Protein abundance in PMA-treated wild-type mouse retina [1-443 of 4432]

Retinas from adult wild-type mice were dissected and incubated for an hour ex vivo in Ames medium with the phorbol ester PMA. PMA activates conventional protein kinase C isoforms such as PKC-alpha, which is strongly expressed in rod bipolar cells. Whole-tissue lysates were digested and quantified with isobaric tags.

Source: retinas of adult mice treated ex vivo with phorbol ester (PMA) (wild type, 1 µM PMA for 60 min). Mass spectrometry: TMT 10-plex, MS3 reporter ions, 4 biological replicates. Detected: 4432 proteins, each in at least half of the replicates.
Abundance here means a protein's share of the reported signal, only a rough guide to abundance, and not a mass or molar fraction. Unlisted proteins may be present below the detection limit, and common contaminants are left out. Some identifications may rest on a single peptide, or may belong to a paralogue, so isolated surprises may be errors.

H4c1: 4%; H1-5: 2.4%; H1-2: 2.3%; Gapdh: 1.9%; Hmgb1: 1.8%; H1-4: 1.4%; Hmgn1: 1.3%; Aldoa: 1.3%; Eno1: 1.2%; Hmgb2: 1.1%; H1-1: 1%; Ppia: 0.92%; Gngt1: 0.91%; Glul: 0.91%; H1-0: 0.69%; Crocc: 0.68%; Hmgn2: 0.66%; Hist2h2aa1: 0.66%; Hba: 0.62%; Sptan1: 0.58%; Sfpq: 0.58%; Tpi1: 0.56%; Hp1bp3: 0.56%; Macroh2a1: 0.53%.
Atp1a3: 0.53%; Pkm: 0.53%; Epb41l2: 0.51%; Hnrnpu: 0.49%; Pgk1: 0.47%; Map4: 0.47%; Hspa8: 0.45%; Ncl: 0.44%; Atp5f1a: 0.42%; Tma7: 0.41%; Map2: 0.4%; Mecp2: 0.39%; Psip1: 0.39%; Vim: 0.37%; Mdh2: 0.36%; Cycs: 0.35%; Map1b: 0.34%; Pgam1: 0.33%; Lmnb1: 0.31%; Rpl13: 0.31%; Hspd1: 0.31%; Park7: 0.31%; Tkt: 0.3%; Rpl7a: 0.3%.
Dpysl2: 0.29%; Atp5po: 0.29%; Sag: 0.29%; Sod1: 0.29%; Rpl8: 0.28%; Basp1: 0.28%; Rps6: 0.27%; Npm1: 0.27%; Mapt: 0.26%; Serbp1: 0.26%; Stip1: 0.26%; Hnrnpd: 0.25%; Rpl29: 0.25%; Rpl6: 0.25%; Hnrnpm: 0.24%; Hnrnpa2b1: 0.24%; Rpl4: 0.24%; Rpl7: 0.24%; Dbi: 0.23%; Mdh1: 0.23%; Got2: 0.23%; Gnb1: 0.23%; P62204: 0.22%; Hmga1: 0.22%.
Cfl1: 0.22%; Gpi: 0.21%; Aco2: 0.21%; Srsf3: 0.21%; Ncam1: 0.21%; Hspe1: 0.21%; Map6: 0.21%; H2az1: 0.2%; Suclg1: 0.2%; Ckb: 0.2%; Hmgb3: 0.2%; Rps27a: 0.2%; Khsrp: 0.2%; Hdgfl3: 0.19%; Ddx5: 0.19%; Pacsin1: 0.19%; Cplx4: 0.19%; Sptbn1: 0.19%; Rps11: 0.19%; Acin1: 0.19%; H2bc21: 0.18%; Rpl5: 0.18%; Hdgf: 0.18%; Uqcrh: 0.18%.
Dek: 0.18%; Atp5f1b: 0.18%; Rpl14: 0.18%; Glo1: 0.18%; Taldo1: 0.18%; Stxbp1: 0.18%; Cox5a: 0.17%; Stmn1: 0.17%; Nono: 0.17%; Rps19: 0.17%; Cox6b1: 0.17%; Hnrnpa0: 0.17%; Cox5b: 0.17%; Srsf1: 0.17%; Immt: 0.17%; Rps17: 0.16%; Thrap3: 0.16%; Sf3b1: 0.16%; Rpl19: 0.16%; Ndufa7: 0.16%; Hspa4l: 0.15%; Snap25: 0.15%; Atp1a1: 0.15%; Uqcrb: 0.15%.
Atp5if1: 0.15%; Hnrnpk: 0.15%; Hint1: 0.15%; Ssb: 0.15%; Gatd3: 0.15%; Fubp1: 0.15%; Slc25a4: 0.15%; Pdia3: 0.14%; Pabpc1: 0.14%; Rpl3: 0.14%; Rpl24: 0.14%; Znf385a: 0.14%; Dctn1: 0.13%; Septin7: 0.13%; Pdc: 0.13%; Acat1: 0.13%; Cltb: 0.13%; Atp5f1e: 0.13%; Srsf4: 0.13%; Aldoc: 0.13%; Hsp90aa1: 0.13%; Rpl10: 0.13%; Eef1a1: 0.13%; Top1: 0.13%.
Map1a: 0.13%; Macroh2a2: 0.13%; Atp5pd: 0.12%; Rpl13a: 0.12%; Cltc: 0.12%; Clta: 0.12%; Marcks: 0.12%; Rpl23a: 0.12%; Hspa5: 0.12%; Rps23: 0.12%; Tpr: 0.12%; Rps3a: 0.12%; Rpl28: 0.12%; Ran: 0.12%; Hnrnpdl: 0.12%; Sncb: 0.12%; Ddah2: 0.12%; Hspa9: 0.12%; Ddx17: 0.11%; Rpl31: 0.11%; Rps21: 0.11%; Prdx1: 0.11%; Matr3: 0.11%; Ank2: 0.11%.
Smc1a: 0.11%; Idh3a: 0.11%; Pebp1: 0.11%; Eif3a: 0.11%; Rps8: 0.11%; Lyar: 0.11%; Tulp1: 0.11%; Raly: 0.11%; Vcp: 0.11%; Hnrnpab: 0.11%; Ptms: 0.11%; Fus: 0.11%; Ctcf: 0.11%; Tcea1: 0.11%; Sarnp: 0.1%; Rpl36a: 0.1%; Tuba1a: 0.1%; Rpl26: 0.1%; Gnat1: 0.1%; Pdap1: 0.1%; Atp5f1c: 0.1%; Gnao1: 0.099%; Vdac1: 0.099%; Dync1h1: 0.098%.
Bclaf1: 0.098%; Sdhb: 0.097%; Fkbp3: 0.097%; Rpl18a: 0.097%; Chchd3: 0.097%; Cnbp: 0.096%; Ndufs6: 0.096%; Cisd1: 0.095%; Hspa4: 0.095%; D8Ertd738e: 0.094%; Ckmt1: 0.094%; Pfkp: 0.093%; Epb41l3: 0.092%; Znf22: 0.092%; Rpl18: 0.092%; Snrnp70: 0.092%; Hmgn5: 0.091%; Tmod2: 0.091%; Rps7: 0.091%; H2ax: 0.091%; Edf1: 0.09%; Pnn: 0.089%; Fbl: 0.088%; Bsn: 0.087%.
Guk1: 0.087%; Dld: 0.086%; Pclo: 0.086%; Srsf7: 0.086%; Atp6v1b2: 0.086%; Rcvrn: 0.085%; Ndufa8: 0.085%; Hnrnpc: 0.084%; Lasp1: 0.084%; Mta2: 0.083%; Safb: 0.083%; Eef1b: 0.083%; Sf3a1: 0.083%; Snw1: 0.083%; Atp6v1e1: 0.082%; Uchl1: 0.082%; Kiaa0513: 0.082%; Rpl34: 0.082%; Aqp4: 0.082%; Map7: 0.082%; Prdx6: 0.081%; Epb41: 0.081%; Sf1: 0.081%; Srsf2: 0.08%.
Eif4b: 0.08%; Purb: 0.08%; Gfap: 0.079%; Grk1: 0.079%; Cox6c: 0.079%; Prrc2c: 0.079%; Atp2b1: 0.078%; Pde6b: 0.078%; Prph2: 0.077%; St13: 0.077%; Rpl12: 0.076%; Prdx5: 0.075%; Cplx3: 0.075%; Lmnb2: 0.073%; Ndufa2: 0.073%; Rps12: 0.072%; Dpysl3: 0.072%; Myef2: 0.072%; Rps4x: 0.072%; Dnajc8: 0.071%; Anp32a: 0.071%; Myh10: 0.071%; Canx: 0.07%; Srrm2: 0.07%.
Sucla2: 0.07%; Hnrnpl: 0.07%; Lrrc59: 0.07%; Sub1: 0.069%; Add1: 0.069%; Got1: 0.069%; Pura: 0.069%; Rpl27a: 0.068%; Ldha: 0.068%; Nsf: 0.068%; Slc25a12: 0.067%; Impdh1: 0.067%; Coro1c: 0.067%; Ldhb: 0.066%; Nherf1: 0.066%; Dctn2: 0.066%; Caskin1: 0.066%; Rpl21: 0.066%; Slc25a5: 0.065%; Atp5pf: 0.065%; Cct3: 0.065%; Baz1b: 0.065%; Srsf10: 0.065%; Rps18: 0.065%.
Syn1: 0.065%; Actb: 0.065%; Rbm14: 0.064%; Slc32a1: 0.064%; Vapb: 0.063%; Nsfl1c: 0.063%; Rtn3: 0.063%; Rlbp1: 0.062%; Prdx2: 0.062%; Pcp4: 0.062%; Tmpo: 0.062%; Pcnp: 0.062%; Gprin1: 0.062%; Pfn2: 0.062%; Msn: 0.062%; Uqcrfs1: 0.062%; Uba1: 0.062%; Atp5me: 0.062%; Trir: 0.061%; Tcof1: 0.061%; Uba2: 0.061%; Cct4: 0.061%; Rpl10a: 0.061%; Nebl: 0.061%.
Sv2a: 0.061%; Ubtf: 0.061%; Trim28: 0.061%; Rps24: 0.061%; Rps14: 0.061%; Napg: 0.06%; Ybx1: 0.06%; Tra2b: 0.06%; Top2b: 0.06%; Hsp90ab1: 0.06%; Cbr1: 0.06%; Pfn1: 0.06%; Chmp4b: 0.06%; Oxr1: 0.06%; Amer2: 0.059%; Eef1a2: 0.059%; Rsl1d1: 0.059%; Dpysl4: 0.059%; Cox4i1: 0.059%; Calr: 0.058%; Eef1g: 0.058%; Tpd52: 0.058%; Rpl23: 0.058%; Cttn: 0.058%.
Vapa: 0.058%; Ilf3: 0.058%; Cfdp1: 0.058%; P4hb: 0.058%; Rpl35a: 0.057%; Pcp2: 0.057%; Stx3: 0.057%; Gng2: 0.057%; Tppp: 0.057%; Poldip3: 0.057%; Srsf5: 0.057%; Eno2: 0.056%; Bin1: 0.056%; Nucks1: 0.056%; Ik: 0.055%; Smc3: 0.055%; Fau: 0.055%; Prkca: 0.055%; Lima1: 0.055%; Sod2: 0.054%; Znf512: 0.054%; Lmna: 0.054%; Lrpap1: 0.054%; Myh9: 0.054%.
Atp1b2: 0.054%; Gng5: 0.054%; Ktn1: 0.054%; Cirbp: 0.054%; Ca2: 0.053%; Tln2: 0.053%; Sgta: 0.053%; Cdkn1b: 0.053%; Rpl27: 0.053%; Ybx3: 0.052%; Hnrnpul2: 0.052%; Ywhaz: 0.052%; Srrt: 0.052%; Tcerg1: 0.052%; Snrpa: 0.052%; Ranbp1: 0.052%; Bsg: 0.051%; Asrgl1: 0.051%; Znf207: 0.051%; Mgarp: 0.051%; Nipsnap2: 0.051%; Pacsin2: 0.05%; Hnrnpa3: 0.049%; Calb2: 0.049%.
Ube2n: 0.049%; Gdi1: 0.049%; Eci1: 0.049%; Unc119: 0.049%; G3bp2: 0.048%; Gphn: 0.048%; Cplx2: 0.048%; Ina: 0.047%; Ndufb11: 0.047%; Sltm: 0.047%; Uqcrc1: 0.047%; Hnrnpa1: 0.047%; Kif5b: 0.047%; C2cd2l: 0.047%; Rps29: 0.047%; Tufm: 0.046%; Lsamp: 0.046%; Hk1: 0.046%; Cct7: 0.046%; Ccdc177: 0.046%; Thy1: 0.046%; Rdx: 0.046%; Dstn: 0.046%; Rps13: 0.045%.
Rpl17: 0.045%; Snu13: 0.045%; Sumo2: 0.045%; Oard1: 0.045%; Ap3d1: 0.045%; Znf787: 0.045%; Eif5a: 0.045%; Sart1: 0.045%; Atox1: 0.044%; Cdc42: 0.044%; Lamc1: 0.044%; Fkbp4: 0.044%; Hsp90b1: 0.044%; Smarcc2: 0.043%; Rps10: 0.043%; Atp5pb: 0.043%; Gap43: 0.043%; Rpl35: 0.043%; Palm: 0.043%; Hdgfl2: 0.043%; Cdc5l: 0.043%; Rps2: 0.043%; Igsf8: 0.043%; Pfkl: 0.043%.
Tppp3: 0.042%; Lamb2: 0.042%; Snap91: 0.042%; Atp1a2: 0.042%; Pcbp1: 0.042%; Pdcd5: 0.042%; Fh: 0.042%; Lsm14a: 0.042%; Fbn1: 0.041%; Glud1: 0.041%; Eprs1: 0.041%.

Histones, linker histones and HMG chromatin proteins rank highest, which fits a tissue packed with photoreceptor nuclei in the outer nuclear layer. The rod phototransduction proteins transducin gamma (Gngt1) and S-arrestin (Sag), and rootletin (Crocc), which forms the photoreceptor ciliary rootlet, appear alongside glycolytic enzymes and the Müller glial enzyme glutamine synthetase. Hemoglobin comes from blood in the retinal vasculature.